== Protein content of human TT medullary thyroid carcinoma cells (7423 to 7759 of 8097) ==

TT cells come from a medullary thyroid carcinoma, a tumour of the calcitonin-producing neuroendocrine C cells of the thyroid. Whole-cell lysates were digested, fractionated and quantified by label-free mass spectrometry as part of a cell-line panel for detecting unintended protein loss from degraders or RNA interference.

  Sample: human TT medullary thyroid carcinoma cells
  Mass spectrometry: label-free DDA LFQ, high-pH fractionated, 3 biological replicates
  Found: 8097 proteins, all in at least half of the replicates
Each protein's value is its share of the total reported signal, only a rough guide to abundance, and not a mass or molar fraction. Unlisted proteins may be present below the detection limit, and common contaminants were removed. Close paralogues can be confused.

  KCNK9 Potassium channel subfamily K member 9  1.4 ppm
  BLZF1 Golgin-45  1.3 ppm
  CTDSP2 Carboxy-terminal domain RNA polymerase II polypeptide A small phosphatase 2  1.3 ppm, detected in 2 of 3
  CSNK1E Casein kinase I isoform epsilon  1.3 ppm
  FASTKD3 FAST kinase domain-containing protein 3, mitochondrial  1.3 ppm
  GREB1L GREB1-like protein  1.3 ppm, detected in 2 of 3
  F7 Coagulation factor VII  1.3 ppm
  SAMD9 Sterile alpha motif domain-containing protein 9  1.3 ppm
  BTG3 Protein BTG3  1.3 ppm
  IFNAR1 Interferon alpha/beta receptor 1  1.3 ppm
  CDK14 Cyclin-dependent kinase 14  1.3 ppm
  FPGT Fucose-1-phosphate guanylyltransferase  1.3 ppm
  E2F6 Transcription factor E2F6  1.3 ppm
  POLR3H DNA-directed RNA polymerase III subunit RPC8  1.3 ppm
  CIR1 Corepressor interacting with RBPJ 1  1.3 ppm
  KAT6A Histone acetyltransferase KAT6A  1.3 ppm
  UQCC3 Ubiquinol-cytochrome-c reductase complex assembly factor 3  1.3 ppm, detected in 2 of 3
  PCDH15 Protocadherin-15  1.3 ppm
  CPEB2 Cytoplasmic polyadenylation element-binding protein 2  1.3 ppm
  NFKBIE NF-kappa-B inhibitor epsilon  1.3 ppm
  STYX Serine/threonine/tyrosine-interacting protein  1.3 ppm
  ZFYVE21 Zinc finger FYVE domain-containing protein 21  1.3 ppm, detected in 2 of 3
  FBXO42 F-box only protein 42  1.3 ppm
  TADA2B Transcriptional adapter 2-beta  1.3 ppm
  SNX24 Sorting nexin-24  1.3 ppm
  CNNM1 Metal transporter CNNM1  1.3 ppm
  TCERG1L Transcription elongation regulator 1-like protein  1.3 ppm, detected in 2 of 3
  IQSEC3 IQ motif and SEC7 domain-containing protein 3  1.3 ppm
  IFT88 Intraflagellar transport protein 88 homolog  1.3 ppm
  ZNFX1 NFX1-type zinc finger-containing protein 1  1.3 ppm
  TRMT2B tRNA (uracil-5-)-methyltransferase homolog B  1.3 ppm
  IKZF4 Zinc finger protein Eos  1.3 ppm
  NDST1 Bifunctional heparan sulfate N-deacetylase/N-sulfotransferase 1  1.3 ppm
  HAUS6 HAUS augmin-like complex subunit 6  1.3 ppm
  SLC12A8 Solute carrier family 12 member 8  1.3 ppm
  RAB40C Ras-related protein Rab-40C  1.3 ppm
  CARD10 Caspase recruitment domain-containing protein 10  1.3 ppm, detected in 2 of 3
  MED31 Mediator of RNA polymerase II transcription subunit 31  1.3 ppm
  TAF12 Transcription initiation factor TFIID subunit 12  1.3 ppm
  KXD1 KxDL motif-containing protein 1  1.3 ppm
  TRAF7 E3 ubiquitin-protein ligase TRAF7  1.3 ppm, detected in 2 of 3
  PAK3 Serine/threonine-protein kinase PAK 3  1.3 ppm
  SLC25A30 Kidney mitochondrial carrier protein 1  1.3 ppm
  MEIS2/MEIS3P1/MEIS3 Homeobox protein Meis2  1.3 ppm
  ASB1 Ankyrin repeat and SOCS box protein 1  1.3 ppm
  REXO1 RNA exonuclease 1 homolog  1.3 ppm
  CEP120 Centrosomal protein of 120 kDa  1.3 ppm
  SLC25A23 Mitochondrial adenyl nucleotide antiporter SLC25A23  1.3 ppm, detected in 2 of 3
  RBSN Rabenosyn-5  1.3 ppm, detected in 2 of 3
  RNF181 E3 ubiquitin-protein ligase RNF181  1.3 ppm, detected in 2 of 3
  DOCK3 Dedicator of cytokinesis protein 3  1.3 ppm
  DTL Denticleless protein homolog  1.3 ppm
  ANKRD52 Serine/threonine-protein phosphatase 6 regulatory ankyrin repeat subunit C  1.3 ppm
  AP5Z1 AP-5 complex subunit zeta-1  1.3 ppm
  TMCO3 Transmembrane and coiled-coil domain-containing protein 3  1.3 ppm
  GNB1L Guanine nucleotide-binding protein subunit beta-like protein 1  1.3 ppm, detected in 2 of 3
  TRAM2 Translocating chain-associated membrane protein 2  1.3 ppm
  ECM1 Extracellular matrix protein 1  1.3 ppm
  GABPB2 GA-binding protein subunit beta-2  1.3 ppm, detected in 2 of 3
  CHST10 Carbohydrate sulfotransferase 10  1.3 ppm
  IFRD1 Interferon-related developmental regulator 1  1.3 ppm
  ALKBH4 Alpha-ketoglutarate-dependent dioxygenase alkB homolog 4  1.3 ppm
  SLC5A3 Sodium/myo-inositol cotransporter  1.3 ppm
  AP1S3 AP-1 complex subunit sigma-3  1.3 ppm
  CYP1B1 Cytochrome P450 1B1  1.3 ppm
  NAF1 H/ACA ribonucleoprotein complex non-core subunit NAF1  1.3 ppm
  CLCN5 H(+)/Cl(-) exchange transporter 5  1.2 ppm
  C2orf69 Mitochondrial protein C2orf69  1.2 ppm
  ZBED4 Zinc finger BED domain-containing protein 4  1.2 ppm
  MYSM1 Deubiquitinase MYSM1  1.2 ppm, detected in 2 of 3
  CENPL Centromere protein L  1.2 ppm
  ZNF644 Zinc finger protein 644  1.2 ppm
  CNEP1R1 Nuclear envelope phosphatase-regulatory subunit 1  1.2 ppm
  PDE3B cGMP-inhibited 3',5'-cyclic phosphodiesterase 3B  1.2 ppm
  TAF3 Transcription initiation factor TFIID subunit 3  1.2 ppm
  ABHD3 Phospholipase ABHD3  1.2 ppm
  BACH1 Transcription regulator protein BACH1  1.2 ppm
  KALRN Kalirin  1.2 ppm
  PCDHA2 Protocadherin alpha-2  1.2 ppm
  TNRC6C Trinucleotide repeat-containing gene 6C protein  1.2 ppm
  CENPS Centromere protein S  1.2 ppm
  DIPK1A Divergent protein kinase domain 1A  1.2 ppm
  BST1 ADP-ribosyl cyclase/cyclic ADP-ribose hydrolase 2  1.2 ppm
  BTBD10 BTB/POZ domain-containing protein 10  1.2 ppm
  MORC4 MORC family CW-type zinc finger protein 4  1.2 ppm, detected in 2 of 3
  SORBS3 Vinexin  1.2 ppm, detected in 2 of 3
  CENPQ Centromere protein Q  1.2 ppm, detected in 2 of 3
  LAPTM4A Lysosomal-associated transmembrane protein 4A  1.2 ppm, detected in 2 of 3
  RXYLT1 Ribitol-5-phosphate xylosyltransferase 1  1.2 ppm
  DKK1 Dickkopf-related protein 1  1.2 ppm
  HOXB7 Homeobox protein Hox-B7  1.2 ppm
  PBX3 Pre-B-cell leukemia transcription factor 3  1.2 ppm
  TC2N Tandem C2 domains nuclear protein  1.2 ppm
  OLFML2A Olfactomedin-like protein 2A  1.2 ppm
  GINS2 DNA replication complex GINS protein PSF2  1.2 ppm
  ST8SIA4 CMP-N-acetylneuraminate-poly-alpha-2,8-sialyltransferase  1.2 ppm
  GAL3ST3 Galactose-3-O-sulfotransferase 3  1.2 ppm
  MPV17L2 Mpv17-like protein 2  1.2 ppm
  TRAF3IP2 E3 ubiquitin ligase TRAF3IP2  1.2 ppm
  EIF4EBP1 Eukaryotic translation initiation factor 4E-binding protein 1  1.2 ppm, detected in 2 of 3
  BTBD1 BTB/POZ domain-containing protein 1  1.2 ppm
  MRNIP MRN complex-interacting protein  1.2 ppm
  MATN4 Matrilin-4  1.2 ppm
  ATF1 Cyclic AMP-dependent transcription factor ATF-1  1.2 ppm
  DENND1B DENN domain-containing protein 1B  1.2 ppm
  TMEM186 Transmembrane protein 186  1.2 ppm
  SIPA1 Signal-induced proliferation-associated protein 1  1.2 ppm
  SPOCK3 Testican-3  1.2 ppm
  MPP3 MAGUK p55 subfamily member 3  1.2 ppm
  HAUS8 HAUS augmin-like complex subunit 8  1.2 ppm
  KCTD16 BTB/POZ domain-containing protein KCTD16  1.2 ppm
  RPS6KC1 Ribosomal protein S6 kinase delta-1  1.2 ppm
  LYRM1 LYR motif-containing protein 1  1.2 ppm, detected in 2 of 3
  LRRN2 Leucine-rich repeat neuronal protein 2  1.2 ppm
  FAM76B Protein FAM76B  1.2 ppm
  RAD51AP1 RAD51-associated protein 1  1.2 ppm, detected in 2 of 3
  ARL5A ADP-ribosylation factor-like protein 5A  1.2 ppm
  TSPAN4 Tetraspanin-4  1.2 ppm
  PRRT3 Proline-rich transmembrane protein 3  1.2 ppm
  KRIT1 Krev interaction trapped protein 1  1.2 ppm
  RNF139 E3 ubiquitin-protein ligase RNF139  1.2 ppm
  TBC1D31 TBC1 domain family member 31  1.2 ppm
  METTL17 Ribosome assembly protein METTL17, mitochondrial  1.2 ppm
  BTD Biotinidase  1.2 ppm
  C2orf76 UPF0538 protein C2orf76  1.2 ppm
  ARSD Arylsulfatase D  1.2 ppm, detected in 2 of 3
  INO80B INO80 complex subunit B  1.2 ppm
  POLD4 DNA polymerase delta subunit 4  1.2 ppm
  APBA3 Amyloid-beta A4 precursor protein-binding family A member 3  1.2 ppm
  TNFRSF10B Tumor necrosis factor receptor superfamily member 10B  1.2 ppm
  ING2 Inhibitor of growth protein 2  1.2 ppm
  NLGN4X/NLGN4Y Neuroligin-4, X-linked  1.2 ppm
  SH3RF3 E3 ubiquitin-protein ligase SH3RF3  1.2 ppm, detected in 2 of 3
  XKR4 XK-related protein 4  1.2 ppm
  SELENOK Selenoprotein K  1.1 ppm
  PPTC7 Protein phosphatase PTC7 homolog  1.1 ppm
  IGFBP5 Insulin-like growth factor-binding protein 5  1.1 ppm
  DPY19L3 Protein C-mannosyl-transferase DPY19L3  1.1 ppm
  TTC31 Tetratricopeptide repeat protein 31  1.1 ppm
  PEX11G Peroxisomal membrane protein 11C  1.1 ppm
  SAYSD1 SAYSvFN domain-containing protein 1  1.1 ppm
  STK33 Serine/threonine-protein kinase 33  1.1 ppm
  FANCL E3 ubiquitin-protein ligase FANCL  1.1 ppm, detected in 2 of 3
  DYRK2 Dual specificity tyrosine-phosphorylation-regulated kinase 2  1.1 ppm, detected in 2 of 3
  CKAP2L Cytoskeleton-associated protein 2-like  1.1 ppm
  MAPKAPK3 MAP kinase-activated protein kinase 3  1.1 ppm
  DLG4 Disks large homolog 4  1.1 ppm
  THUMPD2 U6 snRNA (guanine-N(2))-methyltransferase THUMPD2  1.1 ppm, detected in 2 of 3
  TRO Trophinin  1.1 ppm, detected in 2 of 3
  SLC7A2 Cationic amino acid transporter 2  1.1 ppm
  ERICH5 Glutamate-rich protein 5  1.1 ppm
  TBC1D8B TBC1 domain family member 8B  1.1 ppm
  DLL1 Delta-like protein 1  1.1 ppm
  B3GALT2 Beta-1,3-galactosyltransferase 2  1.1 ppm
  UNC13A Protein unc-13 homolog A  1.1 ppm
  CFAP36 Cilia- and flagella-associated protein 36  1.1 ppm
  ALKBH3 Alpha-ketoglutarate-dependent dioxygenase alkB homolog 3  1.1 ppm, detected in 2 of 3
  TNRC6A Trinucleotide repeat-containing gene 6A protein  1.1 ppm, detected in 2 of 3
  MLH3 DNA mismatch repair protein Mlh3  1.1 ppm, detected in 2 of 3
  INO80E INO80 complex subunit E  1.1 ppm
  IFNGR1 Interferon gamma receptor 1  1.1 ppm, detected in 2 of 3
  MEX3B RNA-binding protein MEX3B  1.1 ppm
  CGREF1 Cell growth regulator with EF hand domain protein 1  1.1 ppm
  PANK1 Pantothenate kinase 1  1.1 ppm
  PLPP2 Phospholipid phosphatase 2  1.1 ppm
  SNX11 Sorting nexin-11  1.1 ppm
  PDE8A High affinity cAMP-specific and IBMX-insensitive 3',5'-cyclic phosphodiesterase 8A  1.1 ppm
  CD58 Lymphocyte function-associated antigen 3  1.1 ppm
  METRN Meteorin  1.1 ppm
  SH3PXD2A SH3 and PX domain-containing protein 2A  1.1 ppm
  ASMTL Probable bifunctional dTTP/UTP pyrophosphatase/methyltransferase protein  1.1 ppm
  CCDC14 Coiled-coil domain-containing protein 14  1.1 ppm
  TNRC18 Trinucleotide repeat-containing gene 18 protein  1.1 ppm
  TMEM160 Transmembrane protein 160  1.1 ppm
  UQCC4 Ubiquinol-cytochrome c reductase complex assembly factor 4  1.1 ppm
  VANGL2 Vang-like protein 2  1.1 ppm
  SIK3 Serine/threonine-protein kinase SIK3  1.1 ppm
  SLC16A10 Monocarboxylate transporter 10  1.1 ppm
  ZNF397 Zinc finger protein 397  1.1 ppm
  ONECUT2 One cut domain family member 2  1.1 ppm
  KCTD9 BTB/POZ domain-containing protein KCTD9  1.1 ppm
  KMT5C Histone-lysine N-methyltransferase KMT5C  1.1 ppm
  TRIM65 E3 ubiquitin-protein ligase TRIM65  1.1 ppm
  TMEM63A Mechanosensitive cation channel TMEM63A  1.1 ppm
  HOXC4 Homeobox protein Hox-C4  1.1 ppm, detected in 2 of 3
  PHLDA1 Pleckstrin homology-like domain family A member 1  1.1 ppm, detected in 2 of 3
  SOX5 Transcription factor SOX-5  1.1 ppm, detected in 2 of 3
  DDHD2 Triacylglycerol hydrolase DDHD2  1.1 ppm
  WDFY2 WD repeat and FYVE domain-containing protein 2  1.1 ppm
  UNC119 Protein unc-119 homolog A  1.1 ppm, detected in 2 of 3
  ZNF691 Zinc finger protein 691  1.1 ppm
  ADIPOR1 Adiponectin receptor protein 1  1.1 ppm, detected in 2 of 3
  ADAM19 Disintegrin and metalloproteinase domain-containing protein 19  1.1 ppm, detected in 2 of 3
  CACNB2/CACNB4/CACNB1 Voltage-dependent L-type calcium channel subunit beta-2  1 ppm, detected in 2 of 3
  TNS1 Tensin-1  1 ppm
  FITM2 Acyl-coenzyme A diphosphatase FITM2  1 ppm, detected in 2 of 3
  TDG G/T mismatch-specific thymine DNA glycosylase  1 ppm
  SLC39A7 Zinc transporter SLC39A7  1 ppm, detected in 2 of 3
  UBE2F NEDD8-conjugating enzyme UBE2F  1 ppm
  SETD6 N-lysine methyltransferase SETD6  1 ppm
  PTCD2 Pentatricopeptide repeat-containing protein 2, mitochondrial  1 ppm, detected in 2 of 3
  IMMP2L Mitochondrial inner membrane protease subunit 2  1 ppm
  MAST1 Microtubule-associated serine/threonine-protein kinase 1  1 ppm
  ZKSCAN4 Zinc finger protein with KRAB and SCAN domains 4  1 ppm
  MTMR4 Phosphatidylinositol-3,5-bisphosphate 3-phosphatase MTMR4  1 ppm
  XK Endoplasmic reticulum membrane adapter protein XK  1 ppm
  TBC1D8 TBC1 domain family member 8  1 ppm
  CRY2 Cryptochrome-2  1 ppm
  NME6 Nucleoside diphosphate kinase 6  1 ppm
  CCDC88C Protein Daple  1 ppm
  PPP4R3B Serine/threonine-protein phosphatase 4 regulatory subunit 3B  1 ppm
  TESK2 Dual specificity testis-specific protein kinase 2  1 ppm
  BCORL1 BCL-6 corepressor-like protein 1  1 ppm
  HPN Serine protease hepsin  1 ppm
  PXK PX domain-containing protein kinase-like protein  1 ppm, detected in 2 of 3
  IP6K1 Inositol hexakisphosphate kinase 1  1 ppm
  STUM Protein stum homolog  1 ppm
  RMDN2 Regulator of microtubule dynamics protein 2  1 ppm
  AMER3 APC membrane recruitment protein 3  1 ppm
  BTBD2 BTB/POZ domain-containing protein 2  1 ppm
  VSTM4 V-set and transmembrane domain-containing protein 4  1 ppm
  C2CD2 C2 domain-containing protein 2  1 ppm
  VSTM2L V-set and transmembrane domain-containing protein 2-like protein  1 ppm
  CUEDC1 CUE domain-containing protein 1  1 ppm
  AREL1 Apoptosis-resistant E3 ubiquitin protein ligase 1  1 ppm
  TEDC2 Tubulin epsilon and delta complex protein 2  1 ppm, detected in 2 of 3
  GRAMD1B Protein Aster-B  1 ppm
  MTERF1 Transcription termination factor 1, mitochondrial  0.99 ppm
  RASSF7 Ras association domain-containing protein 7  0.99 ppm
  LIX1L LIX1-like protein  0.99 ppm
  PSRC1 Proline/serine-rich coiled-coil protein 1  0.99 ppm, detected in 2 of 3
  PLA2G6 85/88 kDa calcium-independent phospholipase A2  0.99 ppm
  APOBEC3G DNA dC->dU-editing enzyme APOBEC-3G  0.99 ppm, detected in 2 of 3
  PYROXD1 Pyridine nucleotide-disulfide oxidoreductase domain-containing protein 1  0.99 ppm
  CEP164 Centrosomal protein of 164 kDa  0.98 ppm
  NR2C1 Nuclear receptor subfamily 2 group C member 1  0.98 ppm
  IFT122 Intraflagellar transport protein 122 homolog  0.98 ppm
  TCHP Trichoplein keratin filament-binding protein  0.98 ppm, detected in 2 of 3
  IKBKE Inhibitor of nuclear factor kappa-B kinase subunit epsilon  0.98 ppm
  PLXNA3 Plexin-A3  0.98 ppm
  ARHGAP42 Rho GTPase-activating protein 42  0.97 ppm
  SLC22A23 Solute carrier family 22 member 23  0.97 ppm
  FOXJ2 Forkhead box protein J2  0.97 ppm
  SNX30 Sorting nexin-30  0.97 ppm, detected in 2 of 3
  MFAP3 Microfibril-associated glycoprotein 3  0.97 ppm
  POLR1H DNA-directed RNA polymerase I subunit RPA12  0.97 ppm, detected in 2 of 3
  SCNN1G Epithelial sodium channel subunit gamma  0.97 ppm
  MASTL Serine/threonine-protein kinase greatwall  0.96 ppm
  EXO1 Exonuclease 1  0.96 ppm
  SGMS1 Phosphatidylcholine:ceramide cholinephosphotransferase 1  0.96 ppm, detected in 2 of 3
  SREBF2 Sterol regulatory element-binding protein 2  0.96 ppm, detected in 2 of 3
  RADX RPA-related protein RADX  0.96 ppm
  RBPMS RNA-binding protein with multiple splicing  0.96 ppm, detected in 2 of 3
  MISP3 Uncharacterized protein MISP3  0.96 ppm
  TANGO2 Transport and Golgi organization protein 2 homolog  0.96 ppm
  AP5M1 AP-5 complex subunit mu-1  0.95 ppm
  FAM83D Protein FAM83D  0.95 ppm
  NCOA3 Nuclear receptor coactivator 3  0.95 ppm
  VSIG10 V-set and immunoglobulin domain-containing protein 10  0.95 ppm
  ZDHHC18 Palmitoyltransferase ZDHHC18  0.95 ppm
  RTBDN Retbindin  0.95 ppm
  FKBPL FK506-binding protein-like  0.95 ppm
  SLC19A2 Thiamine transporter 1  0.95 ppm
  SLC25A14 Brain mitochondrial carrier protein 1  0.95 ppm
  ZCRB1 Zinc finger CCHC-type and RNA-binding motif-containing protein 1  0.95 ppm
  UPRT Uracil phosphoribosyltransferase homolog  0.95 ppm
  EPM2A Laforin  0.94 ppm
  MINDY3 Ubiquitin carboxyl-terminal hydrolase MINDY-3  0.94 ppm
  NMNAT1 Nicotinamide/nicotinic acid mononucleotide adenylyltransferase 1  0.94 ppm
  BTBD8 BTB/POZ domain-containing protein 8  0.94 ppm
  CBX2 Chromobox protein homolog 2  0.94 ppm
  CRACDL CRACD-like protein  0.94 ppm
  KBTBD7 Kelch repeat and BTB domain-containing protein 7  0.94 ppm
  RAD18 E3 ubiquitin-protein ligase RAD18  0.93 ppm
  ZC3H3 Zinc finger CCCH domain-containing protein 3  0.93 ppm
  IFT43 Intraflagellar transport protein 43 homolog  0.93 ppm
  CDKN2AIPNL CDKN2AIP N-terminal-like protein  0.93 ppm
  GUCY1B1 Guanylate cyclase soluble subunit beta-1  0.93 ppm
  KIF18B Kinesin-like protein KIF18B  0.93 ppm
  UBE3D E3 ubiquitin-protein ligase E3D  0.93 ppm, detected in 2 of 3
  TEPSIN AP-4 complex accessory subunit Tepsin  0.93 ppm
  CEP128 Centrosomal protein of 128 kDa  0.92 ppm, detected in 2 of 3
  KIF3C Kinesin-like protein KIF3C  0.92 ppm
  NELL1 Protein kinase C-binding protein NELL1  0.92 ppm
  FAM89B Leucine repeat adapter protein 25  0.92 ppm
  FAM219A Protein FAM219A  0.92 ppm
  ST3GAL4 CMP-N-acetylneuraminate-beta-galactosamide-alpha-2,3-sialyltransferase 4  0.92 ppm
  NCS1 Neuronal calcium sensor 1  0.92 ppm
  FBXL16 F-box/LRR-repeat protein 16  0.92 ppm
  TMEM38A Trimeric intracellular cation channel type A  0.91 ppm
  RABL2B/RABL2A Rab-like protein 2B  0.91 ppm
  CPNE4 Copine-4  0.91 ppm
  SSBP3 Single-stranded DNA-binding protein 3  0.91 ppm
  MAP9 Microtubule-associated protein 9  0.91 ppm
  SNRNP48 U11/U12 small nuclear ribonucleoprotein 48 kDa protein  0.91 ppm, detected in 2 of 3
  PHAF1 Phagosome assembly factor 1  0.91 ppm
  PABIR1 PPP2R1A-PPP2R2A-interacting phosphatase regulator 1  0.9 ppm
  CYP2U1 Cytochrome P450 2U1  0.9 ppm
  NDST2 Bifunctional heparan sulfate N-deacetylase/N-sulfotransferase 2  0.9 ppm
  CHRM3 Muscarinic acetylcholine receptor M3  0.9 ppm
  DENND3 DENN domain-containing protein 3  0.9 ppm, detected in 2 of 3
  ZNRF1 E3 ubiquitin-protein ligase ZNRF1  0.9 ppm
  MED13L Mediator of RNA polymerase II transcription subunit 13-like  0.9 ppm, detected in 2 of 3
  NKAPD1 Uncharacterized protein NKAPD1  0.9 ppm
  SIDT1 SID1 transmembrane family member 1  0.89 ppm
  AZI2 5-azacytidine-induced protein 2  0.89 ppm
  STRADA STE20-related kinase adapter protein alpha  0.89 ppm
  RAPGEF1 Rap guanine nucleotide exchange factor 1  0.89 ppm, detected in 2 of 3
  CLDN12 Claudin-12  0.89 ppm
  COX19 Cytochrome c oxidase assembly protein COX19  0.89 ppm
  SACS Sacsin  0.88 ppm, detected in 2 of 3
  SPRED2 Sprouty-related, EVH1 domain-containing protein 2  0.88 ppm, detected in 2 of 3
  PRELID1 PRELI domain-containing protein 1, mitochondrial  0.88 ppm
  TMPRSS2 Transmembrane protease serine 2  0.87 ppm
  POLR3K DNA-directed RNA polymerase III subunit RPC10  0.87 ppm
  ARPIN Arpin  0.87 ppm, detected in 2 of 3
  BICRAL BRD4-interacting chromatin-remodeling complex-associated protein-like  0.87 ppm
  RTN4RL2 Reticulon-4 receptor-like 2  0.86 ppm
  FGD1 FYVE, RhoGEF and PH domain-containing protein 1  0.86 ppm
  SERINC3 Serine incorporator 3  0.86 ppm
  LRR1 Leucine-rich repeat protein 1  0.86 ppm, detected in 2 of 3
  GALNT12 Polypeptide N-acetylgalactosaminyltransferase 12  0.86 ppm
  PRMT7 Protein arginine N-methyltransferase 7  0.86 ppm
  SLC15A4 Solute carrier family 15 member 4  0.86 ppm
  C6orf136 Uncharacterized protein C6orf136  0.86 ppm, detected in 2 of 3
  AGFG2 Arf-GAP domain and FG repeat-containing protein 2  0.86 ppm
  DEPDC1B DEP domain-containing protein 1B  0.86 ppm
  SLCO4A1 Solute carrier organic anion transporter family member 4A1  0.86 ppm, detected in 2 of 3
  ZNF524 Zinc finger protein 524  0.85 ppm
  KDM8 Bifunctional peptidase and arginyl-hydroxylase JMJD5  0.85 ppm, detected in 2 of 3
  SLC2A12 Solute carrier family 2, facilitated glucose transporter member 12  0.85 ppm
  MDK Midkine  0.85 ppm
  ARNT2 Aryl hydrocarbon receptor nuclear translocator 2  0.85 ppm
  REEP6 Receptor expression-enhancing protein 6  0.84 ppm
  ZSCAN26 Zinc finger and SCAN domain-containing protein 26  0.84 ppm, detected in 2 of 3
  ARMC9 LisH domain-containing protein ARMC9  0.84 ppm
  HECW2 E3 ubiquitin-protein ligase HECW2  0.84 ppm